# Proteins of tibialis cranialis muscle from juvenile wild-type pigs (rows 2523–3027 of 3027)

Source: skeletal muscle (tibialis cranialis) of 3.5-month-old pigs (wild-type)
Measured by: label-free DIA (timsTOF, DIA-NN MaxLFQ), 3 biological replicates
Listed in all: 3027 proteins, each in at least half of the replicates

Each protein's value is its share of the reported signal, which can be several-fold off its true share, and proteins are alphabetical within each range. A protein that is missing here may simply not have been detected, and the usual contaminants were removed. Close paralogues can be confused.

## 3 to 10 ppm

| gene name | protein name |
| --- | --- |
| A0A287BH28 | Ig-like domain-containing protein |
| A0A480RQR3 | Arylamine N-acetyltransferase 1 |
| A0A5G2QNQ5 | Nesprin-1 |
| A0A8W4FN28 | Ras-related protein Rap-2a-like |
| ABI3BP | ABI family member 3 binding protein |
| ABLIM1 | Actin binding LIM protein 1 |
| ACACA | Acetyl-CoA carboxylase 1 |
| ACACB | Acetyl-CoA carboxylase 1 |
| ACIN1 | Apoptotic chromatin condensation inducer 1 |
| ACOT11 | Acyl-coenzyme A thioesterase 11 |
| ACOX1 | Acyl-coenzyme A oxidase |
| ACP6 | acid phosphatase |
| ADPGK | ADP-dependent glucokinase |
| AEBP1 | Adipocyte enhancer-binding protein 1 |
| AFG2A | ATPase family gene 2 protein homolog A |
| AGBL1 | tubulin-glutamate carboxypeptidase |
| AIDA | Axin interactor, dorsalization-associated protein |
| AKAP8L | A-kinase anchor protein 8-like isoform X1 |
| AKT2 | non-specific serine/threonine protein kinase |
| ALKBH3 | Alpha-ketoglutarate-dependent dioxygenase alkB homolog 3 |
| ANKFY1 | Rabankyrin-5 |
| ANKRD28 | Ankyrin repeat domain 28 |
| ANKRD39 | Ankyrin repeat domain 39 |
| AP1M1 | AP-1 complex subunit mu-1 |
| AP3M1 | AP-3 complex subunit mu-1 |
| AP4E1 | AP-4 complex subunit epsilon-1 |
| ARAP1 | ArfGAP with RhoGAP domain, ankyrin repeat and PH domain 1 |
| ARFGAP3 | ADP-ribosylation factor GTPase-activating protein 3 |
| ARHGAP18 | Rho GTPase-activating protein 18 |
| ARHGDIB | Rho GDP dissociation inhibitor beta |
| ARHGEF1 | Rho guanine nucleotide exchange factor 1 |
| ARMC6 | Armadillo repeat-containing protein 6 |
| ARMC8 | Armadillo repeat-containing protein 8 |
| ARPIN | Arpin |
| ATE1 | Arginyl-tRNA--protein transferase 1 |
| ATG5 | Autophagy protein 5 |
| ATP6V0A1 | V-type proton ATPase subunit a |
| ATP6V0D1 | V-type proton ATPase subunit |
| ATPAF2 | ATP synthase mitochondrial F1 complex assembly factor 2 |
| BABAM1 | BRISC and BRCA1-A complex member 1 |
| BASP1 | Brain abundant membrane attached signal protein 1 |
| BCAP29 | B-cell receptor-associated protein |
| BCCIP |  |
| BICD2 | BICD cargo adaptor 2 |
| BRCC3 | Lys-63-specific deubiquitinase |
| BRK1 | Protein BRICK1 |
| BSDC1 | BSD domain containing 1 |
| BST1 | ADP-ribosyl cyclase/cyclic ADP-ribose hydrolase |
| C1QB | Complement C1q B chain |
| C2 | Complement C2 |
| C5H12orf57 | Protein C10 |
| C6 | Complement component C6 |
| C8A | Complement C8 alpha chain |
| C8G | Complement C8 gamma chain |
| CAMK1 | calcium/calmodulin-dependent protein kinase |
| CASP6 | Caspase-6 |
| CASP7 | Caspase-3 |
| CASTOR2 | Cytosolic arginine sensor for mTORC1 subunit 2 |
| CC2D1A | Coiled-coil and C2 domain-containing protein 1A |
| CCDC25 | Coiled-coil domain-containing protein 25 |
| CD109 | CD109 antigen |
| CD2AP | SH3 domain-containing kinase-binding protein 1 |
| CD5L | CD5 molecule like |
| CELF1 | CUGBP Elav-like family member 1 |
| CHCHD5 | Coiled-coil-helix-coiled-coil-helix domain containing 5 |
| CHD4 | Chromodomain-helicase-DNA-binding protein 4 |
| CHMP7 | Charged multivesicular body protein 7 |
| CILP | Cartilage intermediate layer protein |
| CLPX | ATP-dependent clpX-like chaperone, mitochondrial |
| CMPK2 | UMP-CMP kinase 2, mitochondrial |
| CNOT1 | CCR4-NOT transcription complex subunit 1 |
| CNPY4 | Canopy FGF signaling regulator 4 |
| COG4 | Conserved oligomeric Golgi complex subunit 4 |
| COPS7B | COP9 signalosome subunit 7B |
| CORO1A | Coronin |
| CORO7 | Coronin |
| COX20 | Cytochrome c oxidase assembly protein COX20, mitochondrial |
| CPEB2 | Cytoplasmic polyadenylation element binding protein 2 |
| CPSF6 | Cleavage and polyadenylation specificity factor subunit 6 |
| CRYZL1 | Crystallin zeta like 1 |
| CSNK2A2 | Casein kinase II subunit alpha |
| CSRP2 | Cysteine and glycine-rich protein 2 |
| CTIF | CBP80/20-dependent translation initiation factor |
| CTNND1 | Catenin delta 1 |
| CTPS2 | CTP synthase |
| CTSA | Carboxypeptidase |
| CTSH | Pro-cathepsin H |
| CTSL | Procathepsin L |
| CTSZ | Cathepsin Z |
| CYFIP2 | Cytoplasmic FMR1-interacting protein |
| CYTH1 | Cytohesin 1 |
| DAB2 | DAB adaptor protein 2 |
| DBN1 | Drebrin 1 |
| DCLK1 | Serine/threonine-protein kinase DCLK1 |
| DDX46 | Probable ATP-dependent RNA helicase DDX46 |
| DENND10 | DENN domain containing 10 |
| DERA | Deoxyribose-phosphate aldolase |
| DHFR | Dihydrofolate reductase |
| DHODH | Dihydroorotate dehydrogenase (quinone), mitochondrial |
| DHX29 | ATP-dependent RNA helicase DHX29 |
| DHX36 | ATP-dependent DNA/RNA helicase DHX36 |
| DLGAP4 | DLG associated protein 4 |
| DMPK | non-specific serine/threonine protein kinase |
| DNAAF5 | Dynein axonemal assembly factor 5 |
| DNAJC10 | DnaJ homolog subfamily C member 10 |
| DNAJC13 | DnaJ heat shock protein family (Hsp40) member C13 |
| DNM1 | Dynamin-2 |
| DOCK9 | Dedicator of cytokinesis 9 |
| DPH5 | diphthine methyl ester synthase |
| DPP7 | Dipeptidyl peptidase 2 |
| DPY30 | Protein dpy-30 homolog |
| ECHDC2 | Enoyl-CoA hydratase domain containing 2 |
| ECHDC3 | Enoyl-CoA hydratase domain-containing protein 3, mitochondrial |
| EFEMP2 | EGF-containing fibulin-like extracellular matrix protein 2 |
| EIF2B1 | Translation initiation factor eIF2B subunit alpha |
| EIF2B3 | Translation initiation factor eIF2B subunit gamma |
| EIF2B4 | Translation initiation factor eIF2B subunit delta |
| EIPR1 | EARP and GARP complex-interacting protein 1 |
| ELAC2 | Zinc phosphodiesterase ELAC protein 2 |
| ELP3 | Elongator complex protein 3 |
| EMC3 | ER membrane protein complex subunit 3 |
| EPN2 | Epsin 2 |
| ERAP2 | Aminopeptidase |
| EWSR1 | EWS RNA binding protein 1 |
| EXOC3 | Exocyst complex component 3 |
| EXOC4 | Exocyst complex component Sec8 |
| EXOC5 | Exocyst complex component 5 |
| EXOC6B | Exocyst complex component |
| EXOC7 | Exocyst complex component 7 |
| F13A1 | Coagulation factor XIII A chain |
| F1STC2 | Ig-like domain-containing protein |
| FAM114A1 | Family with sequence similarity 114 member A1 |
| FAM151B | Family with sequence similarity 151 member B |
| FAM180B | Family with sequence similarity 180 member B |
| FBXO6 | F-box protein 6 |
| FCN2 | Ficolin (collagen/fibrinogen domain containing lectin) 2 (hucolin) |
| FDXR | NADPH:adrenodoxin oxidoreductase, mitochondrial |
| FILIP1L | Filamin A interacting protein 1 like |
| FKBP15 | peptidylprolyl isomerase |
| FKBP7 | peptidylprolyl isomerase |
| FKBP8 | peptidylprolyl isomerase |
| FLAD1 | FAD synthase |
| FPGT | Fucose-1-phosphate guanylyltransferase |
| FSTL1 | Follistatin-related protein 1 |
| FTH1 | Ferritin |
| GART | Trifunctional purine biosynthetic protein adenosine-3 |
| GATAD2B | GATA zinc finger domain containing 2B |
| GBA1 | Glucosylceramidase |
| GCA | Grancalcin |
| GFM2 | Ribosome-releasing factor 2, mitochondrial |
| GGA1 | ADP-ribosylation factor-binding protein GGA1 isoform 1 |
| GIMAP4 | GTPase, IMAP family member 4 |
| GK | glycerol kinase |
| GLG1 | Golgi apparatus protein 1 |
| GLIPR2 | Golgi-associated plant pathogenesis-related protein 1 |
| GNG12 | Guanine nucleotide-binding protein subunit gamma |
| GNG7 | Guanine nucleotide-binding protein subunit gamma |
| GNL1 | Guanine nucleotide-binding protein-like 1 |
| GOLGA2 | Golgin subfamily A conserved domain-containing protein |
| GOLGA4 |  |
| GRK2 | G protein-coupled receptor kinase |
| GTF2I | General transcription factor II-I |
| GTPBP1 | GTP-binding protein 1 |
| HCCS | Holocytochrome c-type synthase |
| HDGFL3 | HDGF like 3 |
| HEXA | Beta-hexosaminidase |
| HGFAC | Serine protease HGFAC |
| HGH1 | Protein HGH1 homolog |
| HLCS | Holocarboxylase synthetase |
| HMGN3 | High mobility group nucleosome-binding domain-containing protein 3 |
| HOGA1 | 4-hydroxy-2-oxoglutarate aldolase 1 |
| HPCAL1 | Hippocalcin-like protein 1 |
| HS1BP3 | HCLS1-binding protein 3 |
| IGFALS |  |
| IKBKG | NF-kappa-B essential modulator |
| INPP1 | Inositol polyphosphate 1-phosphatase |
| INPP4B | phosphatidylinositol-3,4-bisphosphate 4-phosphatase |
| IRF3 | Interferon regulatory factor 3 |
| IRS1 | Insulin receptor substrate 1 |
| JCHAIN | Joining chain of multimeric IgA and IgM |
| Jup | Junction plakoglobin |
| KIAA1217 | KIAA1217 |
| KLC2 | Kinesin light chain |
| KLHL22 | Kelch-like protein 22 |
| LGMN | Legumain |
| LIMA1 | LIM domain and actin-binding protein 1 |
| LIMD1 | LIM domain-containing protein 1 |
| LMOD1 | Leiomodin-1 |
| LOC100156325 | Serpin domain-containing protein |
| LOC100522887 | Caspase-4 |
| LOC100625207 | ubiquitinyl hydrolase 1 |
| LOC102167481 | Docosahexaenoic acid omega-hydroxylase CYP4F3-like |
| LOC110258312 | Complement C1q and tumor necrosis factor-related protein 9A |
| LOC110259265 | Uncharacterized protein |
| LRRC59 | Leucine-rich repeat-containing protein 59 |
| LSP1 | Lymphocyte specific protein 1 |
| LSS | Terpene cyclase/mutase family member |
| LUC7L3 | LUC7 like 3 pre-mRNA splicing factor |
| LYRM7 | Complex III assembly factor LYRM7 |
| LYZ |  |
| LZTFL1 | Leucine zipper transcription factor-like protein 1 |
| MAN2B1 | Alpha-mannosidase |
| MAP1S | Microtubule associated protein 1S |
| MAP4K4 | non-specific serine/threonine protein kinase |
| MARCKSL1 | MARCKS-related protein |
| MEF2D | Myocyte enhancer factor 2D |
| MICU1 | Calcium uptake protein 1, mitochondrial |
| MKRN2 | E3 ubiquitin-protein ligase makorin-2 |
| MLF2 | Myeloid leukemia factor 2 |
| MMP2 | 72 kDa type IV collagenase |
| MMS19 | MMS19 nucleotide excision repair protein |
| MOB2 | MOB kinase activator 2 |
| MOCS2 | Molybdopterin synthase catalytic subunit |
| MOGAT1 | Acyltransferase |
| MRPL13 | Large ribosomal subunit protein uL13m |
| MRPL15 | Large ribosomal subunit protein uL15m |
| MRPL16 | Large ribosomal subunit protein uL16m |
| MRPL27 |  |
| MRPL40 | Large ribosomal subunit protein mL40 |
| MRPL41 | Mitochondrial ribosomal protein L41 |
| MRPL54 | Large ribosomal subunit protein mL54 |
| MRPS2 | Mitochondrial ribosomal protein S2 |
| MRPS23 | Small ribosomal subunit protein mS23 |
| MRPS25 | Small ribosomal subunit protein mS25 |
| MRPS27 | Small ribosomal subunit protein mS27 |
| MRPS34 | Mitochondrial ribosomal protein S34 |
| MRPS35 | Mitochondrial ribosomal protein S35 |
| MRPS7 | Small ribosomal subunit protein uS7m |
| MTIF2 | Translation initiation factor IF-2, mitochondrial |
| MTMR9 | Myotubularin-related protein 9 |
| MTOR | Serine/threonine-protein kinase mTOR |
| MX2 | Interferon-induced GTP-binding protein Mx2 |
| MYLK4 | Myosin light chain kinase family member 4 |
| MYO1B | Unconventional myosin-Ib |
| NADK2 | NAD kinase 2, mitochondrial |
| NBAS | NBAS subunit of NRZ tethering complex |
| NCALD | Neurocalcin-delta |
| NCDN | Neurochondrin |
| NDRG3 | Protein NDRG2 |
| NDUFAF4 | NADH dehydrogenase [ubiquinone] 1 alpha subcomplex assembly factor 4 |
| NFATC1 | Nuclear factor of activated T-cells, cytoplasmic 1 |
| NLE1 | Notchless protein homolog 1 |
| NOP58 | Nucleolar protein 58 |
| NPG1/NPG2/NPG4/… | Protegrin-1 |
| NPTN | Neuroplastin |
| NUB1 | NEDD8 ultimate buster 1 |
| NUDCD2 | NudC domain-containing protein 2 |
| NUDT4 | diphosphoinositol-polyphosphate diphosphatase |
| NUP133 | Nuclear pore complex protein Nup133 |
| NUP155 | Nuclear pore complex protein Nup155 |
| NUP205 | Nucleoporin 205 |
| NUP43 | Nucleoporin 43 |
| NUP62 | Nuclear pore glycoprotein p62 |
| NUP85 | Nuclear pore complex protein Nup85 |
| OSBPL11 | Oxysterol-binding protein |
| OSBPL9 | Oxysterol-binding protein |
| OTUD4 | OTU domain-containing protein 4 |
| P4HA2 | procollagen-proline 4-dioxygenase |
| PAAF1 | Proteasomal ATPase-associated factor 1 |
| PABPN1 | Polyadenylate-binding protein 2 |
| PACS2 | Phosphofurin acidic cluster sorting protein 2 |
| PARS2 | Probable proline--tRNA ligase, mitochondrial |
| PCID2 | PCI domain-containing protein 2 |
| PCM1 | Pericentriolar material 1 |
| PDXDC1 | Pyridoxal-dependent decarboxylase domain-containing protein 1 |
| PEF1 | Peflin |
| PEX5 | Peroxisomal targeting signal 1 receptor |
| PFKP | ATP-dependent 6-phosphofructokinase |
| PGGT1B | Protein geranylgeranyltransferase type I subunit beta |
| PGPEP1 | Pyroglutamyl-peptidase I |
| PICALM | Phosphatidylinositol-binding clathrin assembly protein |
| PIP5K1A | Phosphatidylinositol-4-phosphate 5-kinase type 1 alpha |
| PKN2 | Serine/threonine-protein kinase N2 |
| PLBD1 | Phospholipase B-like |
| PLCL2 | Phosphoinositide phospholipase C |
| PLD3 | 5'-3' exonuclease PLD3 |
| PLEKHO2 | Pleckstrin homology domain containing O2 |
| PLOD3 | procollagen-lysine 5-dioxygenase |
| PLP2 | Proteolipid protein 2 |
| PNN | Pinin |
| POGLUT3 | KDEL motif-containing protein 2 |
| POLR2B | DNA-directed RNA polymerase subunit beta |
| POLR2C | DNA-directed RNA polymerase II subunit RPB3 |
| POLR2H | DNA-directed RNA polymerases I, II, and III subunit RPABC3 |
| PPL | Periplakin |
| PPP2R5C | Serine/threonine-protein phosphatase 2A 56 kDa regulatory subunit |
| PPT1 | Palmitoyl-protein thioesterase 1 |
| PRKAA1 | 5'-AMP-activated protein kinase catalytic subunit alpha-1 |
| PRKG1 | cGMP-dependent protein kinase |
| PROS1 | Vitamin K-dependent protein S |
| PRPF31 | U4/U6 small nuclear ribonucleoprotein Prp31 |
| PSMG1 |  |
| PTPN23 | Tyrosine-protein phosphatase non-receptor type 23 |
| PWP1 | Periodic tryptophan protein 1 homolog |
| PXK | PX domain-containing protein kinase-like protein |
| PYM1 | PYM homolog 1, exon junction complex associated factor |
| RAB3GAP1 | Rab3 GTPase-activating protein catalytic subunit |
| RABGAP1 | Rab GTPase-activating protein 1 |
| RANBP3 | Ran-binding protein 3 |
| RAPGEF1 | CRK SH3-binding GNRP |
| RARRES2 | Retinoic acid receptor responder protein 2 |
| RASA4B | Ras GTPase-activating protein 4B |
| RBKS | Ribokinase |
| RBM17 | Splicing factor 45 |
| RBM25 | RNA-binding protein 25 |
| RBM26 | RNA-binding protein 26 |
| RCC2 | Regulator of chromosome condensation 2 |
| RDH14 | Retinol dehydrogenase 14 |
| REXO2 | Oligoribonuclease, mitochondrial |
| RHEB | GTP-binding protein Rheb |
| RIC8A | Synembryn |
| RIGI | Antiviral innate immune response receptor RIG-I |
| RMC1 | Regulator of MON1-CCZ1 |
| RNF214 | Ring finger protein 214 |
| RPA2 | Replication protein A 32 kDa subunit |
| RPAP1 | RNA polymerase II associated protein 1 |
| RRM1 | Ribonucleoside-diphosphate reductase |
| RRM2B | ribonucleoside-diphosphate reductase |
| RSC1A1 | Regulator of solute carriers 1 |
| S100A16 | Protein S100 |
| S100A6 | Protein S100-A6 |
| SARS2 | Serine--tRNA ligase, mitochondrial |
| SBSPON | Somatomedin B and thrombospondin type 1 domain containing |
| SCYL2 | SCY1-like protein 2 |
| SEC16A | Protein transport protein sec16 |
| SELENOW | Selenoprotein W |
| SEPSECS | O-phosphoseryl-tRNA(Sec) selenium transferase |
| SEPTIN4 | Septin 4 |
| SEPTIN6 | Septin |
| SERPINB8 | Serpin B8 |
| SF3A2 | Splicing factor 3A subunit 2 |
| SF3B6 | Splicing factor 3B subunit 6 |
| SGPL1 | Sphingosine-1-phosphate lyase 1 |
| SGSH | N-sulfoglucosamine sulfohydrolase |
| SHMT1 | Serine hydroxymethyltransferase |
| SKIC3 | Superkiller complex protein 3 |
| SLC12A2 | Solute carrier family 12 member 2 |
| SLC41A3 | Solute carrier family 41 member |
| SLC44A2 | Choline transporter-like protein 2 |
| SLC45A2 | Solute carrier family 45 member 2 |
| SMAD1 | Mothers against decapentaplegic homolog |
| SMAD3 | Mothers against decapentaplegic homolog 3 |
| SMC1A | Structural maintenance of chromosomes protein |
| SMC3 | Structural maintenance of chromosomes protein |
| SNAP23 | Synaptosomal-associated protein |
| SNAPIN | SNARE-associated protein Snapin |
| SNRNP200 | U5 small nuclear ribonucleoprotein 200 kDa helicase |
| SNRNP40 | U5 small nuclear ribonucleoprotein 40 kDa protein |
| SNRPA | U1 small nuclear ribonucleoprotein A |
| SNRPC | U1 small nuclear ribonucleoprotein C |
| SNRPD1 | Small nuclear ribonucleoprotein Sm D1 |
| SNRPG | Small nuclear ribonucleoprotein G |
| SNW1 | SNW domain-containing protein 1 |
| SNX17 | Sorting nexin-17 |
| SNX4 | Sorting nexin 4 |
| SORBS3 | Sorbin and SH3 domain containing 3 |
| SPCS3 | Signal peptidase complex subunit 3 |
| SPG7 | Mitochondrial inner membrane m-AAA protease component paraplegin |
| SPON1 | Spondin-1 |
| SRP54 | Signal recognition particle 54 kDa protein |
| SRP9 | Signal recognition particle 9 kDa protein |
| SRPK3 | SRSF protein kinase 3 |
| SRPX | Sushi repeat containing protein X-linked |
| SRRT | Arsenite-resistance protein 2 |
| SSH3 | protein-serine/threonine phosphatase |
| SSPN | Sarcospan |
| STK38 | non-specific serine/threonine protein kinase |
| STK38L | non-specific serine/threonine protein kinase |
| STT3B | Dolichyl-diphosphooligosaccharide--protein glycosyltransferase subunit STT3B |
| STX4 | Syntaxin-4 |
| STX7 | Syntaxin-7 |
| SUGP2 | SURP and G-patch domain containing 2 |
| SUMO2 | Small ubiquitin-related modifier 2 |
| SUPV3L1 | ATP-dependent RNA helicase SUPV3L1, mitochondrial |
| TAGLN3 | Transgelin-3 |
| TAPBP | Tapasin |
| TARS2 | Threonine--tRNA ligase, mitochondrial |
| TBC1D13 | TBC1 domain family member 13 |
| TBC1D15 | TBC1 domain family member 15 |
| TBC1D23 | TBC1 domain family member 23 |
| TBX15 | T-box transcription factor 15 |
| TFEB | Transcription factor EB |
| THBS1 | Thrombospondin-1 |
| THUMPD1 | THUMP domain-containing protein 1 |
| TIMM10 | Mitochondrial import inner membrane translocase subunit |
| TIMM21 | Mitochondrial import inner membrane translocase subunit Tim21 |
| TIMM29 | Translocase of inner mitochondrial membrane 29 |
| TINAGL1 | Tubulointerstitial nephritis antigen like 1 |
| TM9SF2 | Transmembrane 9 superfamily member |
| TMED2 | Transmembrane p24 trafficking protein 2 |
| TMEM38B | Transmembrane protein 38B |
| TMEM65 | Transmembrane protein 65 |
| TNC | Tenascin |
| TOP2B | DNA topoisomerase 2 |
| TOP3B | DNA topoisomerase |
| TOR1A | Torsin |
| TRAF2 | TNF receptor-associated factor |
| TRAFD1 | TRAF-type zinc finger domain-containing protein 1 |
| TRAPPC4 | Trafficking protein particle complex subunit 4 |
| TRIM25 | E3 ubiquitin/ISG15 ligase TRIM25 |
| TRIM3 | RING-type E3 ubiquitin transferase |
| TSR1 | Pre-rRNA-processing protein TSR1 homolog |
| TTC38 | Tetratricopeptide repeat protein 38 |
| TTC9 | Tetratricopeptide repeat protein 9A |
| TWF1 | Twinfilin-1 |
| U2AF1 | Splicing factor U2AF 35 kDa subunit isoform X1 |
| UBA6 | E1 ubiquitin-activating enzyme |
| UBE2R2 | E2 ubiquitin-conjugating enzyme |
| UBE3C | Ubiquitin-protein ligase E3C |
| UBR1 | E3 ubiquitin-protein ligase |
| UBXN4 | UBX domain-containing protein 4 |
| UBXN6 | UBX domain-containing protein 6 |
| UFSP2 | Ufm1-specific protease 2 |
| UNC45A | Unc-45 myosin chaperone A |
| UPRT | Uracil phosphoribosyltransferase homolog |
| UQCC1 | Ubiquinol-cytochrome c reductase complex assembly factor 1 |
| USP19 | Ubiquitin carboxyl-terminal hydrolase 19 |
| USP25 | Ubiquitin carboxyl-terminal hydrolase 25 |
| VPS11 | Vacuolar protein sorting-associated protein 11 homolog |
| VPS16 | Vacuolar protein sorting-associated protein 16 homolog |
| VPS26B | VPS26, retromer complex component B |
| VPS33A | Vacuolar protein sorting-associated protein 33A |
| VPS37A | VPS37A subunit of ESCRT-I |
| VPS37B | VPS37B subunit of ESCRT-I |
| VPS45 | Vacuolar protein sorting-associated protein 45 |
| VPS4B | vesicle-fusing ATPase |
| WDR13 | WD repeat-containing protein 13 |
| WDR26 | WD repeat-containing protein 26 |
| WDR91 | WD repeat-containing protein 91 |
| XPNPEP3 | Xaa-Pro aminopeptidase 3 |
| XRCC5 | X-ray repair cross-complementing protein 5 |
| ZER1 | Protein zer-1 homolog |
| ZHX2 | Zinc fingers and homeoboxes protein 2 |
| ZNG1 | Zn regulated GTPase metalloprotein activator 1 |
| ZW10 | Centromere/kinetochore protein zw10 homolog |
| ZYG11B | Zyg-11 family member B, cell cycle regulator |

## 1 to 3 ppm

| gene name | name |
| --- | --- |
| AAMP | Angio-associated migratory cell protein |
| ALDH1A2 | Aldehyde dehydrogenase 1 family member A2 |
| AP4B1 | AP complex subunit beta |
| APOD | Apolipoprotein D |
| ARHGAP35 | Rho GTPase-activating protein 35 |
| ARRB1 | Beta-arrestin-1 |
| ATG7 | Ubiquitin-like modifier-activating enzyme ATG7 |
| CDKN2D | Cyclin-dependent kinase 4 inhibitor D |
| CLEC14A | C-type lectin domain family 14 member A |
| CTNNBL1 | Beta-catenin-like protein 1 |
| ENOSF1 | Mitochondrial enolase superfamily member 1 |
| FBP1 | Fructose-1,6-bisphosphatase 1 |
| FBXO7 | F-box only protein 7 |
| FOLR1 | Folate receptor 3 (gamma) |
| GIGYF2 | GRB10 interacting GYF protein 2 |
| GOLGA3 | Golgin A3 |
| GRN | Progranulin |
| HECTD3 | HECT domain E3 ubiquitin protein ligase 3 |
| IGF2 | Insulin-like growth factor 2 |
| IRF2BP2 | Interferon regulatory factor 2 binding protein 2 |
| ITGA6 | Integrin alpha-6 |
| KIF2A | Kinesin-like protein |
| KLHDC3 | Kelch domain-containing protein 3 |
| LOXL2 | Lysyl oxidase homolog |
| LTBP1 | Latent-transforming growth factor beta-binding protein 1 |
| LTF | Lactotransferrin |
| MIPEP | Mitochondrial intermediate peptidase |
| MON2 | Protein MON2 homolog |
| MPP7 | MAGUK p55 subfamily member 7 |
| MRE11 | Double-strand break repair protein |
| MRPS21 | 28S ribosomal protein S21, mitochondrial |
| MSTO1 | Protein misato homolog 1 |
| MYH15 | Myosin heavy chain 15 |
| MYH7B | Myosin-7B |
| NAA20 | N-alpha-acetyltransferase 20 |
| NADSYN1 | Glutamine-dependent NAD(+) synthetase |
| NFKB1 | Nuclear factor NF-kappa-B p105 subunit |
| NMI | N-myc and STAT interactor |
| NSDHL | Sterol-4-alpha-carboxylate 3-dehydrogenase, decarboxylating |
| NUDT14 | Uridine diphosphate glucose pyrophosphatase NUDT14 |
| NUP153 | Nuclear pore complex protein Nup153 |
| NUP214 | Nuclear pore complex protein Nup214 |
| NUP88 | Nucleoporin 88 |
| PDE6D | Retinal rod rhodopsin-sensitive cGMP 3',5'-cyclic phosphodiesterase subunit delta |
| PDK3 | Protein-serine/threonine kinase |
| PDPK1 | 3-phosphoinositide-dependent protein kinase 1 |
| PI4KA | 1-phosphatidylinositol 4-kinase |
| PPIG | peptidylprolyl isomerase |
| PPM1G | Protein phosphatase 1G |
| PRMT3 | Protein arginine N-methyltransferase 3 |
| PRSS23 | Serine protease 23 |
| PSMG4 | Proteasome assembly chaperone 4 |
| RANBP10 | RAN binding protein 10 |
| RBM12 | RNA-binding protein 12 |
| REEP1 | Receptor expression-enhancing protein |
| SART3 | Spliceosome associated factor 3, U4/U6 recycling protein |
| SCAF8 | SR-related CTD associated factor 8 |
| SEPTIN10 | Septin |
| SPATS2L | Spermatosis associated serine rich 2 like |
| STAMBP | STAM-binding protein |
| STK3 | non-specific serine/threonine protein kinase |
| TIMP2 | Metalloproteinase inhibitor 2 |
| TRIP12 | E3 ubiquitin-protein ligase |
| UBTF | Nucleolar transcription factor 1 |
| USP8 | ubiquitinyl hydrolase 1 |
| VPS33B | VPS33B late endosome and lysosome associated |
| ZNF326 | DBIRD complex subunit ZNF326 |

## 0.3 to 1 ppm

| gene | protein |
| --- | --- |
| TRIM26 | Tripartite motif-containing protein 26 |
| ZC3HC1 | Zinc finger C3HC-type containing 1 |